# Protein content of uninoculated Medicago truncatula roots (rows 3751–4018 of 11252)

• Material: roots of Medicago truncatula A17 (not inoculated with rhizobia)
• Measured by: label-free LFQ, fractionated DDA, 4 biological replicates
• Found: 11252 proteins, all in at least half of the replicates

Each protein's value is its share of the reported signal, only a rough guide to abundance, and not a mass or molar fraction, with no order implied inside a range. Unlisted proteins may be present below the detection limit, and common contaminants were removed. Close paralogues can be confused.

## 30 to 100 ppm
{"Id": 11405167, "Protein": "50S ribosomal protein L5P"}
{"Id": 11405190, "Protein": "U1 small nuclear ribonucleoprotein 70 kDa protein, putative"}
{"Id": 11405596, "Protein": "Phosphoribosylaminoimidazole carboxylase"}
{"Id": 11406490, "Protein": "Glycogen synthase kinase"}
{"Id": 11406928, "Protein": "Putative transcription factor BSD family"}
{"Id": 11407016, "Protein": "Putative transcription factor MYB family"}
{"Id": 11407912, "Protein": "Molybdopterin synthase catalytic subunit"}
{"Id": 11408214, "Protein": "Ubiquitin-like domain CTD phosphatase"}
{"Id": 11408229, "Protein": "Glutamyl-tRNA(Gln) amidotransferase subunit B, chloroplastic/mitochondrial"}
{"Id": 11408474, "Protein": "Nudix hydrolase-like protein"}
{"Id": 11408682, "Protein": "Phospholipid-transporting ATPase"}
{"Id": 11408808, "Protein": "Disease-resistance response protein"}
{"Id": 11409211, "Protein": "Putative pyridoxal 5-phosphate synthase (Glutamine hydrolyzing)"}
{"Id": 11410161, "Protein": "Germin-like protein"}
{"Id": 11410196, "Protein": "30S ribosomal protein S1"}
{"Id": 11410295, "Protein": "50S ribosomal protein L7/L12"}
{"Id": 11410533, "Protein": "DUF842 domain protein"}
{"Id": 11411140, "Protein": "Putative soyasapogenol B glucuronide galactosyltransferase"}
{"Id": 11411495, "Protein": "Cellulose synthase-interactive protein"}
{"Id": 11411517, "Protein": "Transcription initiation factor IIB"}
{"Id": 11412168, "Protein": "FG-GAP repeat protein"}
{"Id": 11412204, "Protein": "AP-3 complex subunit delta"}
{"Id": 11412670, "Protein": "Glycoside hydrolase family 1 protein"}
{"Id": 11413192, "Protein": "Putative transcription factor C2H2 family"}
{"Id": 11413394, "Protein": "Epidermis-specific secreted EP1-like glycoprotein"}
{"Id": 11414393, "Protein": "Breast carcinoma amplified sequence protein, putative"}
{"Id": 11414400, "Protein": "Putative mRNA-decapping enzyme subunit 1, PH domain-containing protein"}
{"Id": 11414485, "Protein": "Glycosyltransferase"}
{"Id": 11414806, "Protein": "Putative DNA polymerase III, subunit gamma/ tau, P-loop containing nucleoside triphosphate hydrolase"}
{"Id": 11415103, "Protein": "Gibberellin receptor GID1, putative"}
{"Id": 11415211, "Protein": "Molybdopterin synthase sulfur carrier subunit"}
{"Id": 11415340, "Protein": "Putative theobromine synthase"}
{"Id": 11416663, "Protein": "Putative transcription factor WD40-like family"}
{"Id": 11418634, "Protein": "Poly(RC)-binding-like protein"}
{"Id": 11418752, "Protein": "PPPDE thiol peptidase family protein, putative"}
{"Id": 11418894, "Protein": "Putative DNA-directed RNA polymerase"}
{"Id": 11419020, "Protein": "50S ribosomal protein L25, putative"}
{"Id": 11419688, "Protein": "ABC transporter B family protein"}
{"Id": 11419735, "Protein": "Ornithine cyclodeaminase/mu-crystallin"}
{"Id": 11420022, "Protein": "CS domain protein"}
{"Id": 11420369, "Protein": "40S ribosomal protein S11-1"}
{"Id": 11420371, "Protein": "Phospholipase D"}
{"Id": 11422612, "Protein": "Plant/F15D2-27 protein"}
{"Id": 11423056, "Protein": "ATP-dependent DNA helicase 2 subunit KU80"}
{"Id": 11423230, "Protein": "Glycosyltransferase"}
{"Id": 11423396, "Protein": "Putative SOUL heme-binding protein"}
{"Id": 11423984, "Protein": "Germin-like protein"}
{"Id": 11424306, "Protein": "Alpha/beta fold hydrolase"}
{"Id": 11424336, "Protein": "Lipoxygenase"}
{"Id": 11424955, "Protein": "Asparagine-tRNA ligase"}
{"Id": 11425570, "Protein": "Chromophore lyase CpcT/CpeT"}
{"Id": 11427429, "Protein": "RAP annotation release 2, NERD domain protein"}
{"Id": 11427579, "Protein": "Cyclin-dependent kinase"}
{"Id": 11427739, "Protein": "Cytochrome b6-f complex iron-sulfur subunit"}
{"Id": 11427762, "Protein": "ATP/GTP-binding family protein, putative"}
{"Id": 11427944, "Protein": "Deoxyribonucleoside kinase"}
{"Id": 11428339, "Protein": "Protein CLP1 homolog"}
{"Id": 11429020, "Protein": "Putative dihydrofolate reductase"}
{"Id": 11429034, "Protein": "Glycosyltransferase"}
{"Id": 11429146, "Protein": "Calcium load-activated calcium channel"}
{"Id": 11429352, "Protein": "Transmembrane 9 superfamily member"}
{"Id": 11429483, "Protein": "Nucleotide-binding protein, putative"}
{"Id": 11429529, "Protein": "Retinoblastoma-related protein"}
{"Id": 11429707, "Protein": "Putative transcription factor & chromatin remodeling &Metalloenzymes JmjC family"}
{"Id": 11429873, "Protein": "Adenylate kinase"}
{"Id": 11429901, "Protein": "MFS transporter"}
{"Id": 11430191, "Protein": "Homoserine dehydrogenase"}
{"Id": 11430329, "Protein": "Protein kinase"}
{"Id": 11430466, "Protein": "Polyphosphoinositide-binding protein"}
{"Id": 11431072, "Protein": "Sigma factor sigb regulation rsbq-like protein"}
{"Id": 11431134, "Protein": "Cytochrome P450 family protein"}
{"Id": 11431238, "Protein": "Putative sulfur carrier protein ThiS adenylyltransferase"}
{"Id": 11431440, "Protein": "Phosphoadenosine phosphosulfate reductase family protein"}
{"Id": 11432141, "Protein": "Uncharacterized protein"}
{"Id": 11432459, "Protein": "ATP synthase, F0 subunit B"}
{"Id": 11432511, "Protein": "Polyketide cyclase/dehydrase and lipid transporter"}
{"Id": 11433060, "Protein": "BZIP protein"}
{"Id": 11433082, "Protein": "Embryo-specific 3"}
{"Id": 11433462, "Protein": "GDSL-like lipase/acylhydrolase"}
{"Id": 11433787, "Protein": "Transcription elongation factor spt6"}
{"Id": 11434378, "Protein": "Beta-catenin-like protein"}
{"Id": 11434478, "Protein": "Peptidase inhibitor I9"}
{"Id": 11434831, "Protein": "Plastid developmental protein DAG"}
{"Id": 11435887, "Protein": "Potassium efflux antiporter"}
{"Id": 11435913, "Protein": "Amino acid/polyamine transporter I"}
{"Id": 11436362, "Protein": "D-glycerate 3-kinase"}
{"Id": 11436614, "Protein": "L-ascorbate peroxidase"}
{"Id": 11436744, "Protein": "Putative tripeptidyl-peptidase II"}
{"Id": 11436748, "Protein": "Cellulose synthase"}
{"Id": 11437012, "Protein": "Component of oligomeric protein"}
{"Id": 11437150, "Protein": "DEAD-box ATP-dependent RNA helicase-like protein"}
{"Id": 11437341, "Protein": "Colon cancer-associated Mic1-like protein"}
{"Id": 11437807, "Protein": "1-O-acylglucose:anthocyanin acyltransferase"}
{"Id": 11438034, "Protein": "Putative transcription factor WD40-like family"}
{"Id": 11438405, "Protein": "Ribonucleoside-diphosphate reductase"}
{"Id": 11438463, "Protein": "Putative tetraspanin/Peripherin"}
{"Id": 11438618, "Protein": "Tubulin beta chain"}
{"Id": 11438652, "Protein": "Glucan endo-1,3-beta-glucosidase-like protein"}
{"Id": 11440188, "Protein": "Peroxin-14"}
{"Id": 11440261, "Protein": "MAPK kinase substrate protein"}
{"Id": 11440716, "Protein": "DNA-directed RNA polymerase subunit beta"}
{"Id": 11441005, "Protein": "Aldehyde dehydrogenase"}
{"Id": 11441151, "Protein": "Poly(RC)-binding-like protein"}
{"Id": 11441303, "Protein": "Metallo-hydrolase/oxidoreductase superfamily protein"}
{"Id": 11442912, "Protein": "GDSL esterase/lipase plant-like protein"}
{"Id": 11444212, "Protein": "Putative Cell division control protein"}
{"Id": 11444230, "Protein": "Transcription elongation factor SPT4 homolog"}
{"Id": 11444317, "Protein": "DNA-directed RNA polymerase"}
{"Id": 11444596, "Protein": "CXE carboxylesterase"}
{"Id": 11444744, "Protein": "DNA-directed RNA polymerase I, II"}
{"Id": 11444907, "Protein": "CDP-diacylglycerol--inositol 3-phosphatidyltransferase"}
{"Id": 11445807, "Protein": "Cytochrome P450 family 71 protein"}
{"Id": 11446016, "Protein": "Macrophage migration inhibition factor-like protein"}
{"Id": 11446052, "Protein": "Plant/F18G18-200 protein"}
{"Id": 11446076, "Protein": "Putative small GTPase superfamily, P-loop containing nucleoside triphosphate hydrolase"}
{"Id": 11446168, "Protein": "Glycosyltransferase"}
{"Id": 11446407, "Protein": "Nucleoporin complex subunit 54"}
{"Id": 11446585, "Protein": "Oleosin"}
{"Id": 11446816, "Protein": "Glycoside hydrolase, family 19"}
{"Id": 25479449, "Protein": "Oligomeric component-related/COG complex component"}
{"Id": 25482253, "Protein": "Branched-chain-amino-acid aminotransferase-like protein"}
{"Id": 25482580, "Protein": "Receptor-like kinase"}
{"Id": 25483469, "Protein": "Putative cyclase-associated protein CAP/septum formation inhibitor MinC"}
{"Id": 25483582, "Protein": "DEAD-box ATP-dependent RNA helicase-like protein"}
{"Id": 25484169, "Protein": "Photosystem I reaction center subunit IV A"}
{"Id": 25484593, "Protein": "Putative GYF domain, nucleotide-binding alpha-beta plait domain-containing protein"}
{"Id": 25485434, "Protein": "Putative bilirubin oxidase"}
{"Id": 25485545, "Protein": "Putative transcription elongation factor Spt5"}
{"Id": 25485783, "Protein": "DNA-directed RNA polymerase II subunit Rpb7-like protein"}
{"Id": 25487109, "Protein": "Disease resistance protein (CC-NBS-LRR class) family protein"}
{"Id": 25488209, "Protein": "Cytochrome P450 family 81 protein"}
{"Id": 25488579, "Protein": "NBS-LRR type disease resistance protein"}
{"Id": 25489040, "Protein": "Calcium-binding EF hand protein"}
{"Id": 25489580, "Protein": "Glycine cleavage T-protein aminomethyltransferase"}
{"Id": 25489703, "Protein": "1-aminocyclopropane-1-carboxylate oxidase"}
{"Id": 25489942, "Protein": "ATP-dependent Clp protease ATP-binding subunit"}
{"Id": 25490310, "Protein": "Plant regulator RWP-RK family protein"}
{"Id": 25492141, "Protein": "Autophagy-related protein"}
{"Id": 25492353, "Protein": "Eukaryotic translation initiation factor 2c"}
{"Id": 25492723, "Protein": "Lipid transfer protein"}
{"Id": 25492775, "Protein": "Putative tripeptidyl-peptidase II"}
{"Id": 25493338, "Protein": "Cyclin-dependent kinase"}
{"Id": 25493352, "Protein": "Putative tetrahydroberberine oxidase"}
{"Id": 25493379, "Protein": "Stress up-regulated Nod 19 protein"}
{"Id": 25493582, "Protein": "Sucrose nonfermenting 1(SNF1)-related kinase"}
{"Id": 25493881, "Protein": "Carbohydrate-binding X8 domain protein"}
{"Id": 25494002, "Protein": "Putative aminoacyltransferase, E1 ubiquitin-activating enzyme"}
{"Id": 25494154, "Protein": "Putative transcription factor WD40-like family"}
{"Id": 25494198, "Protein": "Putative transcription factor WD40-like family"}
{"Id": 25495180, "Protein": "Peptidyl-prolyl cis-trans isomerase"}
{"Id": 25495905, "Protein": "Long chain base biosynthesis 2a-like protein"}
{"Id": 25495965, "Protein": "Glycosyltransferase"}
{"Id": 25496065, "Protein": "Chromosome condensation regulator RCC1 repeat protein"}
{"Id": 25498779, "Protein": "Electron transport SCO1/SenC family protein, putative"}
{"Id": 25498867, "Protein": "Putative transcription factor WD40-like family"}
{"Id": 25499122, "Protein": "Chalcone-flavanone isomerase family protein"}
{"Id": 25499194, "Protein": "ATP-dependent zinc metalloprotease FTSH protein"}
{"Id": 25499284, "Protein": "Glutathione gamma-glutamylcysteinyltransferase"}
{"Id": 25499302, "Protein": "TPR superfamily protein"}
{"Id": 25499497, "Protein": "Putative exodeoxyribonuclease I"}
{"Id": 25500559, "Protein": "Lung seven transmembrane receptor family protein"}
{"Id": 25500650, "Protein": "ORMDL family protein"}
{"Id": 25501006, "Protein": "4-hydroxy-tetrahydrodipicolinate synthase"}
{"Id": 25501457, "Protein": "PPR containing plant protein"}
{"Id": 25501762, "Protein": "Calmodulin-binding protein"}
{"Id": 25501876, "Protein": "tRNA (Cytosine(34)-C(5))-methyltransferase-like protein"}
{"Id": 25502047, "Protein": "DUF2365 family protein"}
{"Id": 25502196, "Protein": "UDP-glucose 4-epimerase"}
{"Id": 25502278, "Protein": "Plant invertase/pectin methylesterase inhibitor"}
{"Id": "A0A072THL1", "Protein": "Glycoside hydrolase family 1 protein"}
{"Id": "A0A072TS59", "Protein": "Pantothenate kinase"}
{"Id": "A0A072TV61", "Protein": "Putative transcription factor WD40-like family"}
{"Id": "A0A072TXD7", "Protein": "GDSL-like lipase/acylhydrolase"}
{"Id": "A0A072TYH8", "Protein": "Glucan endo-1,3-beta-glucosidase-like protein"}
{"Id": "A0A072U036", "Protein": "Eukaryotic translation initiation factor 4G-like protein"}
{"Id": "A0A072U0R9", "Protein": "Mannan endo-1,4-beta-mannosidase"}
{"Id": "A0A072U8J7", "Protein": "Putative 5-(N(7)-methylguanosine 5-triphospho)-[mRNA] hydrolase"}
{"Id": "A0A072U9U2", "Protein": "Sorbitol dehydrogenase-like protein"}
{"Id": "A0A072UAB4", "Protein": "Post-GPI attachment to proteins factor 3"}
{"Id": "A0A072UAX4", "Protein": "Non-specific serine/threonine protein kinase"}
{"Id": "A0A072UC56", "Protein": "Leucine carboxyl methyltransferase 1 homolog"}
{"Id": "A0A072UDL3", "Protein": "Sucrose nonfermenting 1(SNF1)-related kinase"}
{"Id": "A0A072UFM5", "Protein": "SNF1-related kinase regulatory subunit beta-2"}
{"Id": "A0A072UFS4", "Protein": "Putative ribosomal protein S18"}
{"Id": "A0A072UJE5", "Protein": "S-acyltransferase"}
{"Id": "A0A072ULP4", "Protein": "Glycoside hydrolase family 1 protein"}
{"Id": "A0A072UN92", "Protein": "Nodulin-like/MFS transporter"}
{"Id": "A0A072UNG4", "Protein": "Calcium-binding EF-hand protein"}
{"Id": "A0A072UQ45", "Protein": "Nucleosome/chromatin assembly factor group protein"}
{"Id": "A0A072URE9", "Protein": "Ubiquitin-conjugating enzyme"}
{"Id": "A0A072URJ9", "Protein": "FYVE zinc finger protein"}
{"Id": "A0A072UU14", "Protein": "Putative transcription factor C2H2 family"}
{"Id": "A0A072UUK2", "Protein": "Mitotic spindle assembly checkpoint protein, putative"}
{"Id": "A0A072UUL4", "Protein": "Non-lysosomal glucosylceramidase"}
{"Id": "A0A072V4L5", "Protein": "Malonyl-CoA decarboxylase"}
{"Id": "A0A072V4M9", "Protein": "RNA polymerase-associated Leo1-like protein"}
{"Id": "A0A072V8Z9", "Protein": "2OG-Fe(II) oxygenase family oxidoreductase"}
{"Id": "A0A072VEV5", "Protein": "3-5 exonuclease"}
{"Id": "A0A072VG45", "Protein": "Glucan endo-1,3-beta-glucosidase-like protein"}
{"Id": "A0A072VG66", "Protein": "Polygalacturonase/glycoside hydrolase family protein"}
{"Id": "A0A072VIJ5", "Protein": "Alpha/beta fold hydrolase"}
{"Id": "A2Q2G1", "Protein": "Pre-mRNA processing ribonucleoprotein, binding region"}
{"Id": "ANS", "Protein": "Anthocyanidin synthase"}
{"Id": "G7I3Y0", "Protein": "Putative Zeta toxin domain, P-loop containing nucleoside triphosphate hydrolase"}
{"Id": "G7I9M7", "Protein": "DEAD-box ATP-dependent RNA helicase"}
{"Id": "G7I9V0", "Protein": "Heterotrimeric GTP-binding protein alpha subunit, putative"}
{"Id": "G7IBU3", "Protein": "Gigantea protein 1B"}
{"Id": "G7ID56", "Protein": "Binding protein"}
{"Id": "G7IHU0", "Protein": "Aleurone layer morphogenesis protein"}
{"Id": "G7IJ71", "Protein": "Receptor-like kinase"}
{"Id": "G7IJS0", "Protein": "Brain and reproductive organ-expressed protein"}
{"Id": "G7IKW2", "Protein": "3-hydroxyisobutyrate dehydrogenase"}
{"Id": "G7IP34", "Protein": "60S ribosomal protein L38A"}
{"Id": "G7IS36", "Protein": "Casein kinase I-like protein"}
{"Id": "G7J3M0", "Protein": "Iron-sulfur cluster scaffold protein NFU4"}
{"Id": "G7J684", "Protein": "Myosin heavy chain-like protein"}
{"Id": "G7J9I9", "Protein": "Acyl-CoA N-acyltransferase domain protein"}
{"Id": "G7JKI7", "Protein": "Rho GDP-dissociation inhibitor-like protein"}
{"Id": "G7JLY2", "Protein": "Indigoidine synthase A-like protein"}
{"Id": "G7JNX1", "Protein": "PAS domain tyrosine kinase family protein"}
{"Id": "G7JS28", "Protein": "Lysine-ketoglutarate reductase/saccharopine dehydrogenase"}
{"Id": "G7JZV2", "Protein": "Putative inositol-polyphosphate 5-phosphatase"}
{"Id": "G7K088", "Protein": "DNA-directed RNA polymerase II 8.2 kDa protein"}
{"Id": "G7K4K9", "Protein": "Cytochrome P450 family 72 protein"}
{"Id": "G7K4Y8", "Protein": "Putative nuclear protein"}
{"Id": "G7K5F4", "Protein": "Carbon catabolite repressor-like protein"}
{"Id": "G7KCB4", "Protein": "Glycerol-3-phosphate acyltransferase, chloroplastic"}
{"Id": "G7KHZ7", "Protein": "Gamma-glutamyltranspeptidase"}
{"Id": "G7KQ17", "Protein": "Germin-like protein"}
{"Id": "G7KQE8", "Protein": "PfkB family carbohydrate kinase"}
{"Id": "G7KT52", "Protein": "Elongation factor G, mitochondrial"}
{"Id": "G7KVN8", "Protein": "Putative SLC26A/SulP transporter"}
{"Id": "G7KW40", "Protein": "Phenylalanyl-tRNA synthetase"}
{"Id": "G7L6V5", "Protein": "Putative salicylate carboxymethyltransferase"}
{"Id": "G7L9F6", "Protein": "Dirigent protein"}
{"Id": "G7LAL0", "Protein": "Vacuolar 14 Fab1-binding region protein"}
{"Id": "G7LE23", "Protein": "30S ribosomal protein S5"}
{"Id": "G7LFM9", "Protein": "Heavy metal P-type ATPase"}
{"Id": "G7LHZ3", "Protein": "Acyl-activating enzyme 17, peroxisomal protein, putative"}
{"Id": "G7LI80", "Protein": "Disease resistance protein (TIR-NBS-LRR class)"}
{"Id": "G7ZWF8", "Protein": "ENTH/VHS/GAT family protein"}
{"Id": "G8A2G3", "Protein": "Pectate lyase"}
{"Id": "G8A2L9", "Protein": "DnaJ heat shock family protein"}
{"Id": "HISN3", "Protein": "1-(5-phosphoribosyl)-5-[(5-phosphoribosylamino)methylideneamino] imidazole-4-carboxamide isomerase HISN3, chloroplastic"}
{"Id": "IAR33", "Protein": "Auxin conjugate hydrolase"}
{"Id": "MTR_1g022360", "Protein": "Nuclear fusion defective-like protein"}
{"Id": "MTR_1g031750", "Protein": "Armadillo/beta-catenin-like repeat protein, putative"}
{"Id": "MTR_1g035040", "Protein": "Transmembrane protein, putative"}
{"Id": "MTR_1g035130", "Protein": "Putative transcription factor C3H family"}
{"Id": "MTR_1g073000", "Protein": "Polyadenylate-binding protein II"}
{"Id": "MTR_1g075460", "Protein": "Plastid developmental protein DAG"}
{"Id": "MTR_1g087440", "Protein": "CTP synthase"}
{"Id": "MTR_1g115230", "Protein": "Prolyl oligopeptidase family protein"}
{"Id": "MTR_2g073560", "Protein": "Cysteine-rich RLK (Receptor-like kinase) protein"}
{"Id": "MTR_2g461180", "Protein": "Octicosapeptide/phox/Bem1p domain kinase superfamily protein"}
{"Id": "MTR_3g062570", "Protein": "LRR receptor-like kinase"}
{"Id": "MTR_3g077910", "Protein": "Carbonic anhydrase"}
{"Id": "MTR_4g005450", "Protein": "7-dehydrocholesterol reductase-like protein"}
{"Id": "MTR_4g031235", "Protein": "Indigoidine synthase A-like protein"}
{"Id": "MTR_4g036150", "Protein": "Zinc-binding dehydrogenase family oxidoreductase"}
{"Id": "MTR_5g023830", "Protein": "Ubiquitin 1, related protein"}
{"Id": "MTR_5g030920", "Protein": "Nodulation receptor kinase"}
{"Id": "MTR_5g032880", "Protein": "1-aminocyclopropane-1-carboxylate oxidase"}
{"Id": "MTR_5g034290", "Protein": "Nucleic acid-binding, OB-fold-like protein"}
{"Id": "MTR_6g033660", "Protein": "Glycosyltransferase"}
{"Id": "MTR_6g079650", "Protein": "Putative BolA protein"}
{"Id": "MTR_7g007290", "Protein": "Uncharacterized protein"}
{"Id": "ycf1", "Protein": "Protein TIC 214"}